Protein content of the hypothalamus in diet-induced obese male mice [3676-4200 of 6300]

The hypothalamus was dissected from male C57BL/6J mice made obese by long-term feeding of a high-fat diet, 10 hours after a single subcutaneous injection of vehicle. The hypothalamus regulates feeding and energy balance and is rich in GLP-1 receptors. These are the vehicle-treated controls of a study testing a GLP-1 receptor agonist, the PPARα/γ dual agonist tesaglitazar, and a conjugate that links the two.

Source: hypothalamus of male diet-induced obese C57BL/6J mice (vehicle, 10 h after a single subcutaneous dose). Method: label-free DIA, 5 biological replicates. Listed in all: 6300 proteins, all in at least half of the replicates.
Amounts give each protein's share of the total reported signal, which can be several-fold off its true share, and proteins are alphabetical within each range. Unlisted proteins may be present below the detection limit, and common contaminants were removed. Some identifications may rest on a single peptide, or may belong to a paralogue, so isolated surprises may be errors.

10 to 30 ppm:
* 5730455P16Rik [Q9CYI0]
* Aacs [Q9D2R0]
* Aar2 [Q9D2V5]
* Abcb10 [Q9JI39]
* Ablim1 [Q8K4G5]
* Acsl5 [Q8JZR0]
* Adam10 [O35598]
* Adar [Q99MU3]
* Adck1 [Q9D0L4]
* Adcy2 [Q80TL1]
* Adcy8 [P97490]
* Adgrb3 [Q80ZF8]
* Adipoq [Q60994]
* Adra1a [P97718]
* Agbl4 [Q09LZ8]
* Agt [P11859]
* Aida [Q8C4Q6]
* Ajm1 [A2AJA9]
* Akap8 [Q9DBR0]
* Amacr [O09174]
* Ambp [Q07456]
* Amigo1 [Q80ZD8]
* Anapc4 [Q91W96]
* Anapc5 [Q8BTZ4]
* Ankfy1 [Q810B6]
* Ankh [Q9JHZ2]
* Ankrd34b [Q3UUF8]
* Anks1a [P59672]
* Anpep [P97449]
* Apip [Q9WVQ5]
* Apod [P51910]
* Arfip1 [G5E8V9]
* Arglu1 [Q3UL36]
* Arhgap32 [Q811P8]
* Arhgap6 [O54834]
* Arhgdib [Q61599]
* Arl15 [Q8BGR6]
* Armh3 [Q6PD19]
* Arpp21 [Q9DCB4]
* Asphd2 [Q80VP9]
* Atg12 [Q9CQY1]
* Atg16l1 [Q8C0J2]
* Atg2a [Q6P4T0]
* Atg5 [Q99J83]
* Atp2c1 [Q80XR2]
* Atpaf2 [Q91YY4]
* B4gat1 [Q8BWP8]
* Bace1 [P56818]
* Bag3 [Q9JLV1]
* Bbip1 [J3QMK2]
* Bcap29 [Q61334]
* Begain [Q68EF6]
* Birc6 [O88738]
* Bod1l [E9Q6J5]
* Bri3 [P28662]
* Brinp1 [Q920P3]
* Brinp2 [Q6DFY8]
* C9orf72 [Q6DFW0]
* Cacna1c [A0A087WPP1]
* Cacna1e [Q61290]
* Cacnb4 [Q8R0S4]
* Camlg [P49070]
* Cbl [P22682]
* Ccdc127 [Q3TC33]
* Ccdc25 [Q78PG9]
* Ccdc47 [Q9D024]
* Ccdc85c [E9Q6B2]
* Ccdc93 [Q7TQK5]
* Cd2ap [Q9JLQ0]
* Cd2bp2 [Q9CWK3]
* Cdc42ep4 [Q9JM96]
* Cdh11 [P55288]
* Cfd [P03953]
* Cfdp1 [O88271]
* Cfh [P06909]
* Cfi [Q61129]
* Chchd4 [Q8VEA4]
* Chic1/Chic2 [Q8CBW7]
* Chm [A2AD03]
* Chn1 [Q91V57]
* Ciao1 [Q99KN2]
* Clcc1 [Q99LI2]
* Clip3 [B9EHT4]
* Clptm1l [Q8BXA5]
* Cmtm6 [Q9CZ69]
* Cnksr2 [Q80YA9]
* Coa7 [Q921H9]
* Col6a2 [Q02788]
* Col6a3 [A0A087WS16]
* Commd1 [Q8K4M5]
* Commd7 [Q8BG94]
* Coq7 [P97478]
* Coq8a [Q60936]
* Cpne7 [Q0VE82]
* Cracd [Q5PR69]
* Cradd [O88843]
* Creb1 [Q01147]
* Cryzl2 [Q3UNZ8]
* Csad [Q9DBE0]
* Csnk1e [Q9JMK2]
* Cstf3 [Q99LI7]
* Ctage5 [E9PY90]
* Cuedc1 [Q8R3V6]
* Cutc [Q9D8X1]
* Cxx1a [Q9D1F0]
* Cyp51a1 [Q8K0C4]
* Czib [Q8BHG2]
* D430041D05Rik [D3YZ21]
* Daam2 [Q80U19]
* Dcc [P70211]
* Ddrgk1 [Q80WW9]
* Dennd11 [Q3UHG7]
* Dennd4b [Q3U1Y4]
* Dgke [Q9R1C6]
* Dhcr7 [O88455]
* Dhx36 [Q8VHK9]
* Diaph2 [O70566]
* Dkk3 [Q9QUN9]
* Dmxl1 [Q6PNC0]
* Dnajc12 [Q9R022]
* Dus3l [Q91XI1]
* Dusp28 [Q8BTR5]
* Ecel1 [Q9JMI0]
* Edc4 [Q3UJB9]
* Edil3 [O35474]
* Efnb1 [P52795]
* Egfr [Q01279]
* Ei24 [Q61070]
* Eif1b [Q9CXU9]
* Eif5b [Q05D44]
* Eif6 [O55135]
* Elapor2 [Q3UZV7]
* Elmo1 [Q8BPU7]
* Elmo2 [Q8BHL5]
* Emc7 [Q9EP72]
* Enpp4 [Q8BTJ4]
* Epb4.1l4b [A2ALK6]
* Epha7 [Q61772]
* Eps15 [P42567]
* Erbin [Q80TH2]
* Erc1 [Q99MI1]
* Erlec1 [Q8VEH8]
* Extl2 [Q9ES89]
* Fam120b [Q6RI63]
* Fam234a [Q8C0Z1]
* Fbxl18 [E9PYR1]
* Fbxl20 [Q9CZV8]
* Fcsk [Q7TMC8]
* Fez1 [Q8K0X8]
* Fkbp1b [Q9Z2I2]
* Fkbp8 [O35465]
* Flnc [Q8VHX6]
* Fndc3a [Q8BX90]
* Fxr2 [Q6P5B5]
* Gale [Q8R059]
* Galnt2 [Q6PB93]
* Gca [Q8VC88]
* Ghitm [Q91VC9]
* Glyr1 [Q922P9]
* Gm2046 [J3QMW5]
* Gna12 [P27600]
* Gng11 [P61953]
* Gnrh1 [P13562]
* Golga2 [Q921M4]
* Golga3 [P55937]
* Golga7 [Q91W53]
* Golm2 [Q6P2L7]
* Golph3 [Q9CRA5]
* Gopc [Q8BH60]
* Gosr1 [O88630]
* Gosr2 [O35166]
* Gprin3 [Q8BWS5]
* Gpt2 [Q8BGT5]
* Grb10 [Q60760]
* Grcc10 [O35127]
* Gria4 [Q9Z2W8]
* Grip1 [Q925T6]
* Hddc2 [Q3SXD3]
* Hemk2 [Q6SKR2]
* Hmgn5 [Q9JL35]
* Htatsf1 [Q8BGC0]
* Ighg2c [A0A0A6YY53]
* Iglv1 [P01723]
* Igsf9b [E9PZ19]
* Irf2bp2 [E9Q1P8]
* Irf3 [P70671]
* Itga7 [Q61738]
* Itih4 [A6X935]
* Itih5 [Q8BJD1]
* Itpk1 [Q8BYN3]
* Ivns1abp [Q920Q8]
* Josd2 [Q9CR30]
* Kalrn [A2CG49]
* Katnb1 [Q8BG40]
* Kcna2 [P63141]
* Kcnd3 [Q9Z0V1]
* Kcne5 [Q9QZ26]
* Khk [E9Q1Q9]
* Kidins220 [E9Q9B7]
* Kit [P05532]
* Kyat3 [Q71RI9]
* Lamtor2 [Q9JHS3]
* Lamtor3 [O88653]
* Larp1 [Q6ZQ58]
* Ldhd [Q7TNG8]
* Lgals3bp [Q07797]
* Lhpp [Q9D7I5]
* Limk1 [P53668]
* Lman2l [P59481]
* Lpcat1 [Q3TFD2]
* Lsm2 [O35900]
* Lsm7 [Q9CQQ8]
* Lyrm9 [Q3UN90]
* Lysmd2 [Q9D7V2]
* Lzic [Q8K3C3]
* Magee1 [Q6PCZ4]
* Magi3 [Q9EQJ9]
* Mapk8 [Q91Y86]
* Mapk8ip2 [Q9ERE9]
* Mars2 [Q499X9]
* Mavs [Q8VCF0]
* Mbnl2 [Q8C181]
* Mdga2 [B2RQF5]
* Med19 [Q8C1S0]
* Mertk [Q60805]
* Mest [Q07646]
* Mettl7a1 [Q8C6B0]
* Micos13 [Q8R404]
* Miga1 [Q4QQM5]
* Mios [Q8VE19]
* Mix23 [Q8R3Q6]
* Mmaa [Q8C7H1]
* Mob1b/Mob1a [Q8BPB0]
* Mob2 [Q8VI63]
* Morn4 [Q6PGF2]
* Mpv17 [P19258]
* Mrpl1 [Q99N96]
* Mrpl18 [Q9CQL5]
* Mrpl22 [Q8BU88]
* Mrpl41 [Q9CQN7]
* Mrpl43 [Q99N89]
* Mrpl44 [Q9CY73]
* Mrpl47 [Q8K2Y7]
* Mrpl54 [Q9CPW3]
* Mrps30 [Q9D0G0]
* Mrps5 [Q99N87]
* Msra [Q9D6Y7]
* mt-Nd2 [P03893]
* Mthfd2l [D3YZG8]
* Myl6b [Q8CI43]
* Myo1b [P46735]
* Myo1c [Q9WTI7]
* Naa20 [P61600]
* Naa38 [Q9D2U5]
* Nanp [Q9CPT3]
* Naprt [Q8CC86]
* Nav1 [Q8CH77]
* Ndfip1 [Q8R0W6]
* Ndn [P25233]
* Ndufaf1 [Q9CWX2]
* Nek9 [Q8K1R7]
* Nell2 [Q61220]
* Neu3 [Q9JMH7]
* Niban2 [Q8R1F1]
* Nmt1 [O70310]
* Nmt2 [O70311]
* Npdc1 [Q64322]
* Npepl1 [Q6NSR8]
* Npl [Q9DCJ9]
* Nrbf2 [Q8VCQ3]
* Nrbp1 [D3YUV1]
* Nrp1 [P97333]
* Nsdhl [Q9R1J0]
* Nt5c3b [Q3UFY7]
* Nt5e [Q61503]
* Nudt12 [Q9DCN1]
* Nudt16 [Q6P3D0]
* Nudt19 [P11930]
* Nup155 [Q99P88]
* Nup54 [Q8BTS4]
* Ogfr [Q99PG2]
* Onecut1/Onecut2/Onecut3 [O08755]
* Osgep [Q8BWU5]
* Ostf1 [Q62422]
* Otud7b [B2RUR8]
* Pacsin3 [Q99JB8]
* Paf1 [Q8K2T8]
* Palmd [Q9JHU2]
* Parvb [Q9ES46]
* Pbxip1 [Q3TVI8]
* Pcdh7 [A0A0A6YY83]
* Pcdh9 [A0A0A6YWY8]
* Pcna [P17918]
* Pcyt1b [Q811Q9]
* Pde10a [Q8CA95]
* Pde11a [P0C1Q2]
* Pdyn [O35852]
* Pex19 [Q8VCI5]
* Pggt1b [Q8BUY9]
* Phactr4 [Q501J7]
* Phaf1 [Q922R1]
* Phospho1 [Q8R2H9]
* Phyhd1 [Q9DB26]
* Pi4kb [Q8BKC8]
* Pisd [Q8BSF4]
* Pitpnm2 [Q6ZPQ6]
* Pla2g15 [Q8VEB4]
* Pla2g6 [P97819]
* Pla2g7 [Q60963]
* Plp2 [Q9R1Q7]
* Plrg1 [Q922V4]
* Pnkd [Q69ZP3]
* Polr1a [O35134]
* Polr2b [Q8CFI7]
* Polr2c [P97760]
* Pom121 [Q8K3Z9]
* Pomc [P01193]
* Pon1 [P52430]
* Ppcs [Q8VDG5]
* Ppih [Q9D868]
* Ppm1g [Q61074]
* Ppm1l [Q8BHN0]
* Ppp1r12b [Q8BG95]
* Ppp1r16a [Q923M0]
* Ppp2r2c [Q8BG02]
* Prelp [Q9JK53]
* Prickle2 [Q80Y24]
* Prorsd1 [Q9D820]
* Prp4k [Q61136]
* Prpf3 [Q922U1]
* Prpf4 [Q9DAW6]
* Prrc1 [Q3UPH1]
* Psme3ip1 [Q91WE2]
* Psmg1 [Q9JK23]
* Ptbp3 [Q8BHD7]
* Ptcd3 [Q14C51]
* UPF0461 protein C5orf24 homolog (Q80X32)
* Ester hydrolase C11orf54 homolog (Q91V76)
* Qtrt1 [Q9JMA2]
* Rab15 [Q8K386]
* Rabepk [Q8VCH5]
* Rabgef1 [Q9JM13]
* Ralgapa1 [Q6GYP7]
* Raly [Q64012]
* Ranbp6 [Q8BIV3]
* Ranbp9 [P69566]
* Rars2 [Q3U186]
* Rb1cc1 [Q9ESK9]
* Rbm10 [Q99KG3]
* Rbm24/Rbm38 [D3Z4I3]
* Rdh5 [O55240]
* Rgma [Q6PCX7]
* Rgs20 [Q9QZB1]
* Rheb [Q921J2]
* Rimoc1 [Q8BR90]
* Rims2 [Q9EQZ7]
* Rnf114 [Q9ET26]
* Rnf123 [Q5XPI3]
* Rnps1 [Q99M28]
* Rpa1 [Q8VEE4]
* Rpp14 [J3QMX0]
* Rps26 [P62855]
* Rps6ka1 [P18653]
* Rufy2 [Q8R4C2]
* Rundc3b [Q6PDC0]
* Rusf1 [Q91W34]
* Rwdd4 [Q9CPR1]
* S100a9 [P31725]
* S1pr1 [O08530]
* Sacs [Q9JLC8]
* Samd4b [Q80XS6]
* Scaf8 [Q6DID3]
* Scamp2 [Q9ERN0]
* Scg3 [P47867]
* Scyl2 [Q8CFE4]
* Sdc3 [Q64519]
* Sdcbp [O08992]
* Sdsl [Q8R238]
* Sec16a [E9QAT4]
* Sec24d [Q6NXL1]
* Sec61a2 [Q9JLR1]
* Selenop [P70274]
* Selenot [P62342]
* Selplg [Q62170]
* Sephs1 [Q8BH69]
* Serpinf2 [Q61247]
* Sh3gl1 [Q62419]
* Shfl [Q8CAK3]
* Skic2 [Q6NZR5]
* Skic3 [F8VPK0]
* Slc35g2 [D3YVE8]
* Slc9a8 [Q8R4D1]
* Smad4 [P97471]
* Smarcal1 [Q8BJL0]
* Smarcd1 [Q61466]
* Smc1a [Q9CU62]
* Smim15 [Q3UTD9]
* Smpd2 [O70572]
* Smpdl3b [P58242]
* Snrpc [Q62241]
* Snw1 [Q9CSN1]
* Snx24 [Q9CRB0]
* Snx32 [Q80ZJ7]
* Son [Q9QX47]
* Spag7 [Q7TNE3]
* Spcs3 [Q9D365]
* Spock1 [Q6DIC9]
* Spred1 [Q924S8]
* Spryd4 [Q91WK1]
* Srp14 [P16254]
* Srsf11 [E9Q6E5]
* Stard10 [Q9JMD3]
* Ston2 [Q8BZ60]
* Strip1 [Q8C079]
* Stx12 [Q9ER00]
* Sumf1 [Q8R0F3]
* Sumo1 [P63166]
* Supv3l1 [Q80YD1]
* Svop [Q8BFT9]
* Swi5 [Q8K3D3]
* Syap1 [Q9D5V6]
* Sytl4 [Q9R0Q1]
* Tacc1 [Q6Y685]
* Taf15 [Q8BQ46]
* Taok1 [Q5F2E8]
* Taok3 [Q8BYC6]
* Tbc1d5 [Q80XQ2]
* Tbck [Q8BM85]
* Tbrg4 [Q91YM4]
* Tenm1 [Q9WTS4]
* Tenm2 [Q9WTS5]
* Tgoln1 [Q62313]
* Thsd7a [Q69ZU6]
* Thyn1 [Q91YJ3]
* Tm2d2 [Q8R0I4]
* Tmed8 [Q3UHI4]
* Tmem160 [Q9D938]
* Tmem201 [A2A8U2]
* Tmem259 [Q8CIV2]
* Tnip1 [Q9WUU8]
* Tor1a [Q9ER39]
* Trappc1 [Q5NCF2]
* Trappc11 [B2RXC1]
* Trappc2 [Q9CQP2]
* Trim9 [Q8C7M3]
* Ttc39b [Q8BYY4]
* Ttpal [Q9D3D0]
* Ttyh2 [Q3TH73]
* Ttyh3 [Q6P5F7]
* Tubgcp2 [Q921G8]
* Tubgcp4 [Q9D4F8]
* Tubgcp6 [G5E8P0]
* Twf2 [Q9Z0P5]
* U2surp [Q6NV83]
* Ube2e3 [P52483]
* Ubl3 [Q9Z2M6]
* Ubp1 [Q811S7]
* Uevld [Q3U1V6]
* Ufsp2 [Q99K23]
* Ulk3 [Q3U3Q1]
* Umps [P13439]
* Upf2 [A2AT37]
* Usp12 [Q9D9M2]
* Usp39 [Q3TIX9]
* Usp47 [Q8BY87]
* Uvrag [Q8K245]
* Vamp1 [Q62442]
* Vip [P32648]
* Vps35l [Q8BWQ6]
* Vps36 [Q91XD6]
* Vps4a [Q8VEJ9]
* Vps50 [Q8CI71]
* Vstm2b [Q9JME9]
* Vstm2l [Q6PDS0]
* Washc1 [Q8VDD8]
* Wfs1 [P56695]
* Wipf3 [P0C7L0]
* Xkr4 [Q5GH67]
* Xpnpep1 [Q3UE92]
* Yars2 [Q8BYL4]
* Ybx1 [P62960]
* Ythdc1 [E9Q5K9]
* Zfp638 [E9QML5]
* Zfp92 [Q62396]
* Zfr2 [E9Q5M4]
* Zkscan16 [A2ALW2]
* Zmpste24 [Q80W54]
* Znf512 [Q69Z99]

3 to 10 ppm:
* Als2 [Q920R0]
* Anapc1 [P53995]
* Ap3m1 [Q9JKC8]
* Arhgef17 [Q80U35]
* Bhmt [O35490]
* Bloc1s1 [O55102]
* Cacng3 [Q9JJV5]
* Custos [Q3UY34]
* Desi1 [Q9CQT7]
* Dlgap1 [Q9D415]
* Drg1 [P32233]
* FAM120A [Q6A0A9]
* Gabrb2 [P63137]
* Gcat [O88986]
* Hebp2 [Q9WU63]
* Hs1bp3 [Q3TC93]
* Iqcb1 [Q8BP00]
* Matk [P41242]
* Mrpl13 [Q9D1P0]
* Mrps6 [P58064]
* Mterf2 [Q8BKY8]
* Ppp1r12c [F6XWD4]
* Ppp1r13b [Q62415]
* Ppp4c [P97470]
* Ptgds [O09114]
* Ptpre [P49446]
* Rell2 [Q8BRJ3]
* Rps6kc1 [Q8BLK9]
* Spast [Q9QYY8]
* Srp72 [F8VQC1]
* Ssr3 [Q9DCF9]
* Surf1 [P09925]
* Tacc2 [E9Q8T1]
* Tgfbrap1 [Q3UR70]
* Tle3 [Q08122]
* Usp15 [Q8R5H1]
* Zdhhc5 [Q8VDZ4]